**Soluble proteome of DSSO-crosslinked mitochondria from human K-562 cells [1-155 of 2181]**

Mitochondria were freshly isolated from the human chronic myeloid leukaemia cell line K-562 and crosslinked in place with DSSO, a membrane-permeable reagent that covalently joins lysines lying close together. The organelles were then lysed and split into a soluble and an insoluble part. This page covers the soluble part, which should hold mainly matrix and intermembrane-space proteins, estimated from ordinary uncrosslinked peptides.

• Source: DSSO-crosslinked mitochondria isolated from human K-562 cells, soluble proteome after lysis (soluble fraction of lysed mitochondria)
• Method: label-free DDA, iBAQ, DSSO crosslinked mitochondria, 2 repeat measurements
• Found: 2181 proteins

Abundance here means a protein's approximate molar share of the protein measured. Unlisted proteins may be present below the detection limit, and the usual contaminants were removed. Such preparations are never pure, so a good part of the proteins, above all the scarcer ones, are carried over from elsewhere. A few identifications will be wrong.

| Rank | Gene | Description | Abundance (%) | Known location |
| --- | --- | --- | --- | --- |
| 1 | HSPE1 | 10 kDa heat shock protein, mitochondrial | 11 | mitochondrion |
| 2 | HSPD1 | 60 kDa heat shock protein, mitochondrial | 5.4 | mitochondrion |
| 3 | MDH2 | Malate dehydrogenase, mitochondrial | 5 | mitochondrion |
| 4 | H2BC9/H2BC15/H2BC4/… | Histone H2B type 1-H | 3.7 | nucleus and chromosome |
| 5 | H3C15 | Histone H3.2 | 3.3 | nucleus and chromosome |
| 6 | HSP90B1 | Endoplasmin | 2.4 | endoplasmic reticulum and sarcoplasmic reticulum lumen |
| 7 | CALR | Calreticulin | 2.3 | endoplasmic reticulum and cytoplasm |
| 8 | HSPA9 | Stress-70 protein, mitochondrial | 1.7 | mitochondrion and nucleus |
| 9 | H2AC6/H2AC11/H2AC14/… | Histone H2A type 1-C | 1.5 | nucleus and chromosome |
| 10 | HSPA5 | Endoplasmic reticulum chaperone BiP | 1.4 | endoplasmic reticulum and melanosome |
| 11 | SSBP1 | Single-stranded DNA-binding protein, mitochondrial | 1.3 | mitochondrion |
| 12 | PPIB | Peptidyl-prolyl cis-trans isomerase B | 1.1 | virion and endoplasmic reticulum |
| 13 | H4C1 | Histone H4 | 1.1 | nucleus and chromosome |
| 14 | PDIA3 | Protein disulfide-isomerase A3 | 0.91 | endoplasmic reticulum and melanosome |
| 15 | PRDX4 | Peroxiredoxin-4 | 0.84 | cytoplasm and endoplasmic reticulum |
| 16 | PDIA6 | Protein disulfide-isomerase A6 | 0.79 | endoplasmic reticulum and cell membrane |
| 17 | P4HB | Protein disulfide-isomerase | 0.77 | endoplasmic reticulum and melanosome |
| 18 | ATP5IF1 | ATPase inhibitor, mitochondrial | 0.77 | mitochondrion |
| 19 | SLIRP | SRA stem-loop-interacting RNA-binding protein, mitochondrial | 0.76 | mitochondrion and nucleus |
| 20 | CS | Citrate synthase, mitochondrial | 0.73 | mitochondrion |
| 21 | GOT2 | Aspartate aminotransferase, mitochondrial | 0.72 | mitochondrion and cell membrane |
| 22 | SHMT2 | Serine hydroxymethyltransferase, mitochondrial | 0.71 | mitochondrion and cytoplasm |
| 23 | ERP29 | Endoplasmic reticulum resident protein 29 | 0.67 | endoplasmic reticulum and melanosome |
| 24 | LRPPRC | Leucine-rich PPR motif-containing protein, mitochondrial | 0.64 | mitochondrion and nucleus |
| 25 | TUFM | Elongation factor Tu, mitochondrial | 0.62 | mitochondrion |
| 26 | PRDX3 | Thioredoxin-dependent peroxide reductase, mitochondrial | 0.62 | mitochondrion and cytoplasm |
| 27 | ATP5F1A | ATP synthase F(1) complex subunit alpha, mitochondrial | 0.6 | mitochondrion and cell membrane |
| 28 | ETFB | Electron transfer flavoprotein subunit beta | 0.6 | mitochondrion |
| 29 | SLC25A6 | ADP/ATP translocase 3 | 0.6 | mitochondrion and membrane |
| 30 | ACAT1 | Acetyl-CoA acetyltransferase, mitochondrial | 0.57 | mitochondrion |
| 31 | FH | Fumarate hydratase, mitochondrial | 0.54 | mitochondrion and cytoplasm |
| 32 | ETFA | Electron transfer flavoprotein subunit alpha, mitochondrial | 0.54 | mitochondrion |
| 33 | PRKCSH | Glucosidase 2 subunit beta | 0.53 | endoplasmic reticulum |
| 34 | ATP5F1E/ATP5F1EP2 | ATP synthase F(1) complex subunit epsilon, mitochondrial | 0.5 | mitochondrion |
| 35 | OAT | Ornithine aminotransferase, mitochondrial | 0.45 | mitochondrion |
| 36 | DLD | Dihydrolipoyl dehydrogenase, mitochondrial | 0.44 | mitochondrion and nucleus |
| 37 | HSD17B10 | 3-hydroxyacyl-CoA dehydrogenase type-2 | 0.43 | mitochondrion |
| 38 | TRAP1 | Heat shock protein 75 kDa, mitochondrial | 0.42 | mitochondrion |
| 39 | GLUD1 | Glutamate dehydrogenase 1, mitochondrial | 0.41 | mitochondrion and endoplasmic reticulum |
| 40 | PDIA4 | Protein disulfide-isomerase A4 | 0.4 | endoplasmic reticulum and melanosome |
| 41 | ACTB | Actin, cytoplasmic 1 | 0.38 | cytoplasm and cytoskeleton |
| 42 | ATP5F1B | ATP synthase F(1) complex subunit beta, mitochondrial | 0.35 | mitochondrion |
| 43 | PYCR2 | Pyrroline-5-carboxylate reductase 2 | 0.35 | cytoplasm and mitochondrion |
| 44 | ACADM | Medium-chain specific acyl-CoA dehydrogenase, mitochondrial | 0.33 | mitochondrion |
| 45 | VDAC1 | Non-selective voltage-gated ion channel VDAC1 | 0.33 | mitochondrion and cell membrane |
| 46 | ACOT13 | Acyl-coenzyme A thioesterase 13 | 0.31 | cytoplasm and cytosol |
| 47 | VDAC2 | Non-selective voltage-gated ion channel VDAC2 | 0.31 | mitochondrion and membrane |
| 48 | PPIF | Peptidyl-prolyl cis-trans isomerase F, mitochondrial | 0.3 | mitochondrion |
| 49 | TXNDC5 | Thioredoxin domain-containing protein 5 | 0.3 | endoplasmic reticulum |
| 50 | PHB2 | Prohibitin-2 | 0.29 | mitochondrion and cytoplasm |
| 51 | RPS27A/UBC/UBB/… | Ubiquitin-ribosomal protein eS31 fusion protein | 0.27 | cytoplasm and nucleus |
| 52 | ECH1 | Delta(3,5)-Delta(2,4)-dienoyl-CoA isomerase, mitochondrial | 0.27 | mitochondrion and peroxisome |
| 53 | MRPL12 | Large ribosomal subunit protein bL12m | 0.26 | mitochondrion |
| 54 | TXNDC12 | Thioredoxin domain-containing protein 12 | 0.26 | endoplasmic reticulum |
| 55 | GANAB | Neutral alpha-glucosidase AB | 0.26 | endoplasmic reticulum and Golgi |
| 56 | COX5A | Cytochrome c oxidase subunit 5A, mitochondrial | 0.26 | mitochondrion |
| 57 | HADH | Hydroxyacyl-coenzyme A dehydrogenase, mitochondrial | 0.26 | mitochondrion |
| 58 | SERPINH1 | Serpin H1 | 0.26 | endoplasmic reticulum |
| 59 | ERP44 | Endoplasmic reticulum resident protein 44 | 0.24 | endoplasmic reticulum |
| 60 | TFAM | Transcription factor A, mitochondrial | 0.24 | mitochondrion |
| 61 | LONP1 | Lon protease homolog, mitochondrial | 0.24 | mitochondrion |
| 62 | PHB1 | Prohibitin 1 | 0.23 | mitochondrion and nucleus |
| 63 | SDF2L1 | Stromal cell-derived factor 2-like protein 1 | 0.22 | endoplasmic reticulum |
| 64 | SOD2 | Superoxide dismutase [Mn], mitochondrial | 0.22 | mitochondrion |
| 65 | SLC39A8 | Metal cation symporter ZIP8 | 0.22 | cell membrane and lysosome |
| 66 | ATP5F1C | ATP synthase F(1) complex subunit gamma, mitochondrial | 0.22 | mitochondrion |
| 67 | DECR1 | 2,4-dienoyl-CoA reductase [(3E)-enoyl-CoA-producing], mitochondrial | 0.21 | mitochondrion |
| 68 | H1-2 | Histone H1.2 | 0.21 | nucleus and chromosome |
| 69 | CANX | Calnexin | 0.21 | endoplasmic reticulum and mitochondrion |
| 70 | MYDGF | Myeloid-derived growth factor | 0.21 | secreted and endoplasmic reticulum |
| 71 | LRRC59 | Leucine-rich repeat-containing protein 59 | 0.21 | microsome membrane and endoplasmic reticulum |
| 72 | DLAT | Dihydrolipoyllysine-residue acetyltransferase component of pyruvate dehydrogenase complex, mitochondrial | 0.2 | mitochondrion |
| 73 | PYCR1 | Pyrroline-5-carboxylate reductase 1, mitochondrial | 0.2 | mitochondrion |
| 74 | COX6C | Cytochrome c oxidase subunit 6C | 0.2 | mitochondrion |
| 75 | ALDH1B1 | Aldehyde dehydrogenase X, mitochondrial | 0.19 | mitochondrion |
| 76 | ATP5MG | ATP synthase F(0) complex subunit g, mitochondrial | 0.19 | mitochondrion |
| 77 | HYOU1 | Hypoxia up-regulated protein 1 | 0.18 | endoplasmic reticulum |
| 78 | RAP1B/RAP1BL | Ras-related protein Rap-1b | 0.18 | cell membrane and cytoplasm |
| 79 | RPL28 | Large ribosomal subunit protein eL28 | 0.18 | cytoplasm |
| 80 | MRPS23 | Small ribosomal subunit protein mS23 | 0.18 | mitochondrion |
| 81 | PDHB | Pyruvate dehydrogenase E1 component subunit beta, mitochondrial | 0.18 | mitochondrion |
| 82 | MESD | LRP chaperone MESD | 0.18 | endoplasmic reticulum |
| 83 | SLC25A3 | Solute carrier family 25 member 3 | 0.17 | mitochondrion |
| 84 | ECHS1 | Enoyl-CoA hydratase, mitochondrial | 0.17 | mitochondrion |
| 85 | CALU | Calumenin | 0.17 | endoplasmic reticulum and Golgi |
| 86 | BANF1 | Barrier-to-autointegration factor | 0.17 | nucleus and chromosome |
| 87 | GRPEL1 | GrpE protein homolog 1, mitochondrial | 0.16 | mitochondrion |
| 88 | ATP5PO | ATP synthase peripheral stalk subunit OSCP, mitochondrial | 0.16 | mitochondrion |
| 89 | ACO2 | Aconitate hydratase, mitochondrial | 0.16 | mitochondrion |
| 90 | PDHA1 | Pyruvate dehydrogenase E1 component subunit alpha, somatic form, mitochondrial | 0.16 | mitochondrion |
| 91 | SLC25A5 | ADP/ATP translocase 2 | 0.16 | mitochondrion and membrane |
| 92 | ISOC2 | Isochorismatase domain-containing protein 2 | 0.16 | cytoplasm and nucleus |
| 93 | RPL35A | Large ribosomal subunit protein eL33 | 0.15 | cytoplasm |
| 94 | AK2 | Adenylate kinase 2, mitochondrial | 0.15 | mitochondrion |
| 95 | CYCS | Cytochrome c | 0.15 | mitochondrion |
| 96 | TUBA1B | Tubulin alpha-1B chain | 0.15 | cytoplasm and cytoskeleton |
| 97 | LYRM7 | Complex III assembly factor LYRM7 | 0.15 | mitochondrion |
| 98 | IDH3A | Isocitrate dehydrogenase [NAD] subunit alpha, mitochondrial | 0.15 | mitochondrion |
| 99 | RPL37A | Large ribosomal subunit protein eL43 | 0.14 | cytoplasm |
| 100 | RPL34 | Large ribosomal subunit protein eL34 | 0.14 | cytoplasm and cytosol |
| 101 | H3C1/H3-4/H3-5 | Histone H3.1 | 0.14 | nucleus and chromosome |
| 102 | GAPDH | Glyceraldehyde-3-phosphate dehydrogenase | 0.14 | cytoplasm and cytosol |
| 103 | RPL32 | Large ribosomal subunit protein eL32 | 0.14 | cytoplasm |
| 104 | ACAA2 | 3-ketoacyl-CoA thiolase, mitochondrial | 0.13 | mitochondrion |
| 105 | C1QBP | Complement component 1 Q subcomponent-binding protein, mitochondrial | 0.13 | mitochondrion and nucleus |
| 106 | ATP5ME | ATP synthase F(0) complex subunit e, mitochondrial | 0.13 | mitochondrion |
| 107 | GNB2 | Guanine nucleotide-binding protein G(I)/G(S)/G(T) subunit beta-2 | 0.13 | cytoplasm and perinuclear region |
| 108 | PMPCA | Mitochondrial-processing peptidase subunit alpha | 0.13 | mitochondrion |
| 109 | COX4I1 | Cytochrome c oxidase subunit 4 isoform 1, mitochondrial | 0.13 | mitochondrion |
| 110 | MRPL41 | Large ribosomal subunit protein mL41 | 0.12 | mitochondrion |
| 111 | HSP90AB1 | Heat shock protein HSP 90-beta | 0.12 | cytoplasm and melanosome |
| 112 | NEDD8 | Ubiquitin-like protein NEDD8 | 0.12 | nucleus |
| 113 | RAB7A | Ras-related protein Rab-7a | 0.12 | cytoplasmic vesicle and phagosome membrane |
| 114 | GCSH | Glycine cleavage system H protein, mitochondrial | 0.12 | mitochondrion |
| 115 | PPIA | Peptidyl-prolyl cis-trans isomerase A | 0.12 | cytoplasm and secreted |
| 116 | RPL18 | Large ribosomal subunit protein eL18 | 0.12 | cytoplasm and cytosol |
| 117 | MRPS26 | Small ribosomal subunit protein mS26 | 0.12 | mitochondrion |
| 118 | RPL13 | Large ribosomal subunit protein eL13 | 0.11 | cytoplasm |
| 119 | MRPS17 | Small ribosomal subunit protein uS17m | 0.11 | mitochondrion |
| 120 | MRPS6 | Small ribosomal subunit protein bS6m | 0.11 | mitochondrion |
| 121 | PMPCB | Mitochondrial-processing peptidase subunit beta | 0.11 | mitochondrion |
| 122 | COX5B | Cytochrome c oxidase subunit 5B, mitochondrial | 0.11 | mitochondrion |
| 123 | RPLP2 | Large ribosomal subunit protein P2 | 0.11 |  |
| 124 | RPL7A | Large ribosomal subunit protein eL8 | 0.11 | cytoplasm |
| 125 | ATP5PD | ATP synthase peripheral stalk subunit d, mitochondrial | 0.11 | mitochondrion |
| 126 | COMT | Catechol O-methyltransferase | 0.11 | cytoplasm and cell membrane |
| 127 | COX7A2 | Cytochrome c oxidase subunit 7A2, mitochondrial | 0.11 | mitochondrion |
| 128 | HADHB | Trifunctional enzyme subunit beta, mitochondrial | 0.11 | mitochondrion and endoplasmic reticulum |
| 129 | DLST | Dihydrolipoyllysine-residue succinyltransferase component of 2-oxoglutarate dehydrogenase complex, mitochondrial | 0.11 | mitochondrion and nucleus |
| 130 | TRMT10C | tRNA methyltransferase 10 homolog C | 0.11 | mitochondrion |
| 131 | RPL6 | Large ribosomal subunit protein eL6 | 0.11 | cytoplasm and cytosol |
| 132 | PNPT1 | Polyribonucleotide nucleotidyltransferase 1, mitochondrial | 0.11 | cytoplasm and mitochondrion |
| 133 | FKBP2 | Peptidyl-prolyl cis-trans isomerase FKBP2 | 0.11 | endoplasmic reticulum |
| 134 | HSPA8 | Heat shock cognate 71 kDa protein | 0.11 | cytoplasm and melanosome |
| 135 | CRYZ | Quinone oxidoreductase | 0.1 | cytoplasm |
| 136 | MRPS28 | Small ribosomal subunit protein bS1m | 0.1 | mitochondrion |
| 137 | NDUFAB1 | Acyl carrier protein, mitochondrial | 0.1 | mitochondrion |
| 138 | VDAC3 | Non-selective voltage-gated ion channel VDAC3 | 0.1 | mitochondrion and membrane |
| 139 | CNPY2 | Protein canopy homolog 2 | 0.1 | endoplasmic reticulum |
| 140 | PRDX5 | Peroxiredoxin-5, mitochondrial | 0.1 | mitochondrion and cytoplasm |
| 141 | RPL21 | Large ribosomal subunit protein eL21 | 0.1 | cytoplasm and cytosol |
| 142 | CLPP | ATP-dependent Clp protease proteolytic subunit, mitochondrial | 0.1 | mitochondrion |
| 143 | MRPL49 | Large ribosomal subunit protein mL49 | 0.099 | mitochondrion |
| 144 | COLGALT1 | Procollagen galactosyltransferase 1 | 0.099 | endoplasmic reticulum |
| 145 | ENO1 | Alpha-enolase | 0.098 | cytoplasm and cell membrane |
| 146 | RPLP1 | Large ribosomal subunit protein P1 | 0.097 |  |
| 147 | RPL29 | Large ribosomal subunit protein eL29 | 0.097 | cytoplasm |
| 148 | EEF1A1/EEF1A1P5 | Elongation factor 1-alpha 1 | 0.097 | cytoplasm and nucleus |
| 149 | PSAP | Prosaposin | 0.096 | lysosome and secreted |
| 150 | MRPL11 | Large ribosomal subunit protein uL11m | 0.096 | mitochondrion |
| 151 | TUBB4B | Tubulin beta-4B chain | 0.096 | cytoplasm and cytoskeleton |
| 152 | GYPC | Glycophorin-C | 0.095 | cell membrane |
| 153 | HADHA | Trifunctional enzyme subunit alpha, mitochondrial | 0.094 | mitochondrion |
| 154 | MRPS9 | Small ribosomal subunit protein uS9m | 0.094 | mitochondrion |
| 155 | RPL30 | Large ribosomal subunit protein eL30 | 0.094 | cytoplasm |

The mitochondrial chaperonin pair HSPE1 and HSPD1 and the TCA-cycle enzyme MDH2 lead the list, and the matrix chaperone HSPA9 and further TCA-cycle enzymes such as CS and FH are also abundant, as expected for the matrix. ER lumenal proteins (HSP90B1, CALR, HSPA5, PDI family members) and core histones are also prominent, some outranking mitochondrial matrix proteins, so the organelle preparation carried endoplasmic reticulum and chromatin. Crosslinking removes some peptides from ordinary identification, which may bias abundance estimates for heavily crosslinked proteins.